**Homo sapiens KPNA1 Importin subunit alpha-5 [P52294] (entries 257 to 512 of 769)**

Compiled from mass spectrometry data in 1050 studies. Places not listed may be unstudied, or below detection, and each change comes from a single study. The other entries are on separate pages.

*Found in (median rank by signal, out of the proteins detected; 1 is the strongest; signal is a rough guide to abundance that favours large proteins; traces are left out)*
  Purkinje cells [#1500 of 3400 (1 study)]
  bronchial epithelial cells (Homo sapiens with Severe acute respiratory syndrome-related coronavirus) [#2000 of 5400 (1 study)]
  granulosa cells [#1800 of 4600 (3 studies, 550 to 2900)]
  RERF-LC-KJ cells [#1500 of 3300 (1 study)]
  OCI-AML3 cells [#1800 of 4300 (3 studies, 1200 to 2600)]
  AML cells [#2000 of 5800 (4 studies, 1400 to 2600)]
  LNCaP cells [#2100 of 6300 (5 studies, 1300 to 4500)]
  SUP-T1 cells [#1400 of 2700 (2 studies)]
  T47D cells [#1800 of 4800 (7 studies, 1300 to 2800)]
  dermal fibroblasts [#2000 of 5700 (8 studies, middle half 1800 to 2500)]
  RT-112 cells [#1400 of 2600 (2 studies, 1000 to 1700)]
  MRC-5 cells (Homo sapiens with Simian adenovirus Y25 with Severe acute respiratory syndrome coronavirus 2) [#2100 of 5900 (1 study)]
  cultured breast cell line [#2200 of 6900 (1 study)]
  SW48 cells [#1600 of 3400 (1 study)]
  telencephalic organoids [#2100 of 5900 (1 study)]
  monocyte-derived mature dendritic cells (Homo sapiens with Human alphaherpesvirus 1) [#1700 of 3900 (1 study)]
  451Lu cells [#1700 of 4000 (1 study)]
  fibroblasts (Homo sapiens with human cytomegalovirus) [#2200 of 6600 (1 study)]
  induced neurons [#2400 of 7600 (3 studies, 2100 to 5200)]
  NLF cells [#1600 of 3600 (1 study)]
  mature monocyte-derived dendritic cells [#1700 of 3800 (1 study)]
  SK-BR-3 cells [#2000 of 5600 (3 studies, 1600 to 3500)]
  A549-hACE2 cells (Homo sapiens with Severe acute respiratory syndrome coronavirus 2) [#2200 of 6700 (1 study)]
  HMC3 cells [#2400 of 8100 (2 studies, 2200 to 2700)]
  KARPAS-45 cells [#1600 of 3400 (1 study)]
  K562 cells [#2100 of 6100 (21 studies, middle half 1900 to 2700)]
  MOLT-16 cells [#1600 of 3400 (1 study)]
  brown adipocytes [#1500 of 3100 (1 study)]
  HSB-2 cells [#1600 of 3300 (1 study)]
  SH-SY5Y cells [#2400 of 7500 (13 studies, middle half 1800 to 2900)]
  monocyte-derived mature dendritic cells [#1700 of 3900 (1 study)]
  MOLM-13 cells [#2100 of 5800 (3 studies, 1300 to 2400)]
  frontal lobe [#1500 of 3000 (1 study)]
  A549-hACE2 cells [#2300 of 6700 (1 study)]
  MDA-MB-468 cells [#2100 of 5600 (5 studies, 1100 to 2600)]
  skeletal muscle [#1500 of 3100 (8 studies, middle half 1200 to 2100)]
  pancreatic cancer cells [#2200 of 6300 (3 studies, 1900 to 2800)]
  occipital cortex [#1700 of 3800 (1 study)]
  AC16 cells [#2200 of 6500 (2 studies, 2100 to 2300)]
  motor cortex [#1500 of 3000 (1 study)]
  SK-N-BE(2) cells [#2200 of 6600 (2 studies, 1400 to 3100)]
  foreskin fibroblasts [#1900 of 4900 (2 studies, 1500 to 2400)]
  breast [#2100 of 5900 (1 study)]
  Huh7 cells [#2400 of 7400 (9 studies, middle half 2000 to 2500)]
  VCaP cells [#2200 of 6300 (2 studies, 1400 to 3000)]
  HL-60 cells [#2100 of 5500 (4 studies, 1500 to 3200)]
  pancreatic cancer cell lines [#1700 of 3500 (1 study)]
  CD4+ T cells [#2500 of 7700 (2 studies)]
  SK-MEL-239 cells [#1900 of 4700 (1 study)]
  glioblastoma tumor [#1600 of 3100 (1 study)]
  HCT-15 cells [#2100 of 5400 (1 study)]
  bone marrow plasma cells [#2000 of 4900 (2 studies, 1700 to 2300)]
  NCI-H838 cells [#1600 of 3100 (1 study)]
  valve interstitial cells [#2500 of 7600 (1 study)]
  iPSC-derived astrocytes [#2300 of 6900 (3 studies, 1600 to 3800)]
  glioblastoma stem cells [#1500 of 2900 (2 studies, 1200 to 1900)]
  H441 cells [#2500 of 7600 (3 studies, 1600 to 4200)]
  DU145 cells [#2200 of 6200 (2 studies, 2100 to 2300)]
  NUGC cells [#1300 of 2200 (1 study)]
  intestinal epithelial cell monolayers [#2100 of 5500 (1 study)]
  NCI-H2030 cells [#2100 of 5600 (2 studies, 1800 to 2500)]
  mature monocyte-derived dendritic cells (Homo sapiens with human herpesvirus 1) [#1800 of 3800 (1 study)]
  brain [#2000 of 4700 (3 studies, 1600 to 2300)]
  MCF10A cells [#2200 of 6000 (8 studies, middle half 2000 to 2700)]
  ES-2 cells [#2000 of 4800 (1 study)]
  DLD-1 cells [#1900 of 4200 (8 studies, middle half 1300 to 2300)]
  HGEK-16 gingival keratinocytes (Homo sapiens with Aggregatibacter aphrophilus) [#1700 of 3300 (1 study)]
  prefrontal cortex [#2700 of 8500 (1 study)]
  HCT116 cells [#2200 of 5700 (29 studies, middle half 1600 to 2500)]
  Tig120 fibroblasts [#1700 of 3500 (1 study)]
  A549 cells (Homo sapiens with Influenza A virus) [#2400 of 7100 (4 studies, 1100 to 3300)]
  KMS-34 cells [#2000 of 4700 (1 study)]
  LM3 cells [#2100 of 5300 (1 study)]
  kidney tubular epithelial cells [#2800 of 9200 (1 study)]
  cholangiocytes [#2500 of 7500 (1 study)]
  TIG-3 cells [#2400 of 6700 (1 study)]
  glioblastoma cells [#2300 of 6400 (5 studies, 1400 to 3800)]
  THP-1 macrophages [#2200 of 5500 (6 studies, 1200 to 3000)]
  HFF-1 cells (Homo sapiens with Monkeypox virus) [#1600 of 3000 (1 study)]
  synovial membrane [#2500 of 7000 (1 study)]
  Caco-2 cells (Homo sapiens with Severe acute respiratory syndrome coronavirus 2) [#2100 of 5200 (3 studies, 1600 to 2500)]
  neuroblastoma cells [#1800 of 3800 (1 study)]
  LP-1 cells [#2700 of 8100 (1 study)]
  umbilical vein endothelial cells [#2200 of 5400 (5 studies, 670 to 4400)]
  BE(2)-C cells [#2200 of 5400 (2 studies, 1500 to 2900)]
  visceral adipose tissue [#1400 of 2300 (1 study)]
  induced pluripotent stem cells [#2600 of 7700 (15 studies, middle half 2000 to 3000)]
  monocyte-derived mature dendritic cells (Homo sapiens with Human alphaherpesvirus 2) [#1800 of 3900 (1 study)]
  Caki-1 cells [#1700 of 3400 (1 study)]
  iPSC-derived retinal pigment epithelium [#2600 of 7600 (1 study)]
  N/TERT-1 keratinocytes [#2500 of 6900 (1 study)]
  H1975 cells [#1600 of 3000 (1 study)]
  Patu-T cells [#1600 of 2800 (1 study)]
  skeletal muscle fibers [#1400 of 2000 (5 studies, 750 to 1700)]
  low-grade serous ovarian cancer cells [#1700 of 3400 (1 study)]
  Ishikawa cells [#2200 of 5400 (2 studies, 2100 to 2300)]
  podocytes [#1600 of 2900 (1 study)]
  stem cell-derived islets [#2100 of 4700 (1 study)]
  thymus [#1700 of 3100 (1 study)]
  cerebral organoids [#2400 of 6100 (6 studies, 1200 to 3300)]
  gastric cancer cell lines [#2600 of 7500 (1 study)]
  H9 embryonic stem cells [#2000 of 4600 (1 study)]
  OV231 cells [#2600 of 7200 (1 study)]
  MDA-MB-231 cells [#2100 of 4900 (29 studies, middle half 1600 to 2800)]
  HGEK-16 gingival keratinocytes (Homo sapiens with Aggregatibacter aphrophilus with Aggregatibacter actinomycetemcomitans) [#1700 of 3300 (1 study)]
  CD34+ hematopoietic stem/progenitor cells [#2500 of 7000 (1 study)]
  colon organoids [#2600 of 7500 (1 study)]
  liver [#2100 of 4900 (14 studies, middle half 1800 to 2700)]
  CHME3 cells [#1900 of 3800 (1 study)]
  articular chondrocytes [#2600 of 7200 (1 study)]
  coronary artery smooth muscle cells [#1900 of 3700 (2 studies, 1500 to 2200)]
  LNCaP AI cells [#2500 of 6700 (1 study)]
  endothelial cells [#2000 of 4300 (1 study)]
  ventricular zone [#1600 of 2600 (1 study)]
  NCI-H292 cells [#2400 of 6000 (1 study)]
  SK-OV-3 cells [#2100 of 4900 (2 studies, 1700 to 2600)]
  ACHN cells [#1800 of 3400 (1 study)]
  brain microvascular endothelial cells [#2100 of 4700 (4 studies, 1500 to 2500)]
  mature monocyte-derived dendritic cells (Homo sapiens with human herpesvirus 2) [#1900 of 3800 (1 study)]
  T-REx-293 cells [#2600 of 7100 (2 studies, 1700 to 3500)]
  temporal lobe [#1900 of 3800 (1 study)]
  MKN cells [#1500 of 2200 (1 study)]
  MUTZ-3 cells [#2000 of 4200 (1 study)]
  HGEK-16 gingival keratinocytes (Homo sapiens with Aggregatibacter actinomycetemcomitans) [#1800 of 3300 (1 study)]
  skin organoid epidermis [#2600 of 7100 (1 study)]
  U2OS cells [#2200 of 5200 (18 studies, middle half 1900 to 2800)]
  Caki-2 cells [#1800 of 3300 (1 study)]
  monocyte-derived macrophages [#2400 of 5700 (6 studies, 1700 to 3300)]
  SK-N-SH cells (Homo sapiens with Japanese encephalitis virus) [#1800 of 3200 (1 study)]
  breast tumor [#2100 of 4400 (4 studies, 1800 to 3700)]
  leukemic stem/progenitor cells [#2800 of 7800 (1 study)]
  pancreatic islets [#2100 of 4700 (3 studies, 1600 to 4400)]
  NCI-H660 cells [#3000 of 9500 (1 study)]
  ovarian tumor [#2700 of 7300 (3 studies, 2200 to 3000)]
  glioma stem cells [#2600 of 7000 (3 studies, 1300 to 3200)]
  pancreatic neuroendocrine neoplasm [#2600 of 7000 (1 study)]
  embryonic stem cells [#2700 of 7200 (5 studies, 2300 to 3800)]
  cortical plate [#1600 of 2600 (1 study)]
  H1792 cells [#1700 of 2900 (1 study)]
  KBM-7 cells [#2700 of 7500 (1 study)]
  perirhinal cortex [#2200 of 4900 (1 study)]
  LPS141 cells [#2600 of 6600 (1 study)]
  GP2d cells [#2500 of 6200 (1 study)]
  cortical organoids [#2200 of 4900 (4 studies, 1600 to 2500)]
  LGG275 astrocytoma cells [#2300 of 5300 (1 study)]
  kidney tubulointerstitium [#2600 of 6800 (1 study)]
  SK-N-SH cells (Homo sapiens with West Nile virus) [#1800 of 3200 (1 study)]
  substantia nigra [#2300 of 5200 (1 study)]
  C-28/I2 cells [#2000 of 3800 (1 study)]
  RD cells [#2800 of 7700 (2 studies)]
  Hs 766T cells [#1500 of 2100 (1 study)]
  1BR3-hTERT cells [#2700 of 7400 (1 study)]
  mesangial cells [#2600 of 6800 (1 study)]
  HBEC3-KT cells [#2200 of 4600 (1 study)]
  BJ-5ta cells [#2600 of 6400 (1 study)]
  WPMY-1 cells [#1800 of 3100 (1 study)]
  HepG2 cells [#2500 of 6000 (20 studies, middle half 2000 to 2800)]
  SW1710 cells [#1600 of 2500 (1 study)]
  MNT-1 cells [#2400 of 5800 (2 studies, 1800 to 3100)]
  hTERT-BJ-5ta fibroblasts [#1600 of 2300 (1 study)]
  osteosarcoma cells [#2700 of 7100 (1 study)]
  naive T cells [#2400 of 5400 (1 study)]
  SQ20B cells [#1800 of 3200 (1 study)]
  gingival fibroblasts (Homo sapiens with Human alphaherpesvirus 1) [#2300 of 5200 (1 study)]
  iPSC-derived astrocytes (Homo sapiens with JC polyomavirus) [#2800 of 7600 (1 study)]
  entorhinal cortex [#2300 of 4800 (1 study)]
  double-positive cells [#2500 of 5800 (1 study)]
  embryoid bodies [#2800 of 7200 (1 study)]
  rectal cancer [#2100 of 4000 (1 study)]
  myospheres [#1600 of 2500 (1 study)]
  dental pulp stem cells [#2200 of 4400 (1 study)]
  HGEK-16 gingival keratinocytes [#1800 of 3100 (1 study)]
  iPSC-derived microglia [#2700 of 6700 (2 studies, 1600 to 3800)]
  SNU-C5 cells (Homo sapiens with Escherichia coli) [#3200 of 9100 (1 study)]
  pericytes [#2700 of 6500 (1 study)]
  SCC61 cells [#1900 of 3300 (1 study)]
  BT-20 cells [#3000 of 8100 (1 study)]
  parietal cortex [#2000 of 3700 (1 study)]
  bronchial epithelial cells [#2000 of 3700 (3 studies, 760 to 2500)]
  143B cells [#2200 of 4500 (1 study)]
  hepatocyte-like cells [#1900 of 3300 (1 study)]
  SKOV3-IP1 cells [#2600 of 6300 (1 study)]
  iPSC-derived cardiomyocytes [#2700 of 6400 (4 studies, 1300 to 3200)]
  SK-N-SH cells [#1900 of 3300 (1 study)]
  midbrain organoids [#2200 of 4400 (2 studies, 1100 to 3400)]
  H4 neuroglioma cells [#2000 of 3500 (1 study)]
  PL45 cells [#1700 of 2500 (1 study)]
  SU-DIPGXIII cells [#1700 of 2600 (1 study)]
  neurons [#2600 of 5800 (1 study)]
  HBLAK cells [#1700 of 2400 (1 study)]
  SCC13 cells [#2200 of 4400 (1 study)]
  HFFF2 cells [#2800 of 6700 (1 study)]
  H460 cells [#2700 of 6500 (1 study)]
  iPSC-derived macrophages [#2500 of 5300 (3 studies, 1800 to 3300)]
  ovarian clear cell carcinoma cells [#2700 of 6100 (1 study)]
  heart left ventricle [#2800 of 6800 (2 studies, 2500 to 3100)]
  Huh7 cells (Homo sapiens with SARS coronavirus) [#2700 of 6500 (1 study)]
  H226 cells [#1900 of 3100 (1 study)]
  SUIT-2 cells [#1700 of 2500 (1 study)]
  pericytes (Homo sapiens with Severe acute respiratory syndrome coronavirus 2) [#2800 of 6500 (1 study)]
  RMG-1 cells [#1700 of 2500 (1 study)]
  mobilized peripheral blood CD34+ cells [#3100 of 8300 (1 study)]
  iPSC-derived cardioids [#2300 of 4600 (1 study)]
  gingival crevicular fluid (Homo sapiens with microbial community) [#1700 of 2500 (1 study)]
  melanoma [#2900 of 7300 (3 studies, 2200 to 3300)]
  22Rv1 cells [#2500 of 5200 (7 studies, 1200 to 4000)]
  AML blasts [#2600 of 5800 (2 studies, 2100 to 3100)]
  pericytes (Homo sapiens with Human immunodeficiency virus 1 with Severe acute respiratory syndrome coronavirus 2) [#2800 of 6500 (1 study)]
  temporal cortex [#2500 of 5300 (1 study)]
  Huh7 cells (Homo sapiens with Severe acute respiratory syndrome coronavirus 2) [#2600 of 5900 (2 studies, 2500 to 2800)]
  olfactory neuroepithelial cells [#1900 of 2900 (1 study)]
  iPSC-derived neural cells [#3100 of 8300 (1 study)]
  hepatic progenitor cells [#2000 of 3400 (1 study)]
  A431/CCKBR cells [#2100 of 3500 (1 study)]
  head and neck squamous cell carcinoma tumor [#3300 of 9200 (1 study)]
  PEO1 cells [#2800 of 6300 (1 study)]
  lung tumor [#2400 of 4700 (5 studies, 2000 to 3800)]
  epidermis of skin equivalent [#2100 of 3700 (1 study)]
  HFF-1 cells [#2600 of 5400 (3 studies, 1400 to 3200)]
  urothelial cells [#3000 of 7500 (1 study)]
  UPMM3 cells [#2000 of 3200 (1 study)]
  A1847 cells [#2300 of 4400 (1 study)]
  SNU-C5 cells [#3100 of 8000 (1 study)]
  COR-L24 cells [#3300 of 8500 (1 study)]
  germinal vesicle oocytes [#2700 of 6000 (1 study)]
  tumor [#2800 of 6200 (1 study)]
  cytotrophoblast progenitor cells [#1900 of 2900 (1 study)]
  patient-derived glioblastoma cells [#2300 of 4100 (1 study)]
  SK-MEL-2 cells [#2900 of 6600 (1 study)]
  THP-1 cells (Homo sapiens with Semliki Forest virus) [#2500 of 4900 (1 study)]
  JJN-3 cells [#3300 of 8400 (1 study)]
  brainstem [#2300 of 4000 (1 study)]
  pancreatic tumor [#3200 of 8200 (2 studies, 3200 to 3300)]
  mitral valve [#1900 of 3000 (1 study)]
  high-grade glioma [#2400 of 4600 (1 study)]
  peripheral blood leukemia cells [#2700 of 5600 (3 studies, 2400 to 2700)]
  TT cells [#3200 of 8100 (1 study)]
  NCI-H1650 cells [#2100 of 3300 (1 study)]
  urinary bladder [#2400 of 4600 (1 study)]
  testis [#2700 of 5700 (1 study)]
  LM2 cells [#3100 of 7400 (1 study)]
  OVSAHO cells [#2500 of 5000 (1 study)]
  low-grade serous ovarian carcinoma cell lines [#2700 of 5500 (1 study)]
  NT2-D1 cells [#2500 of 4800 (1 study)]
  right atrial appendage [#2300 of 3900 (1 study)]
  CD8+ CAR-T cells [#2900 of 6400 (1 study)]
  platelets [#2200 of 3500 (4 studies, 1400 to 2400)]
  OMM2.3 cells [#2100 of 3300 (1 study)]
  92-1 cells [#2000 of 2900 (1 study)]
  DKFZ-BT66 cells [#2800 of 5700 (1 study)]
  KCNR cells [#3400 of 8700 (1 study)]
  Calu-3 cells [#3200 of 7400 (2 studies, 2900 to 3400)]
  primary hepatocytes [#2700 of 5400 (2 studies, 2600 to 2800)]
  placenta barrier model [#3100 of 7000 (1 study)]
  MAST109 cells [#3400 of 8700 (1 study)]
  urothelial cells (Homo sapiens with BK polyomavirus) [#3200 of 7500 (1 study)]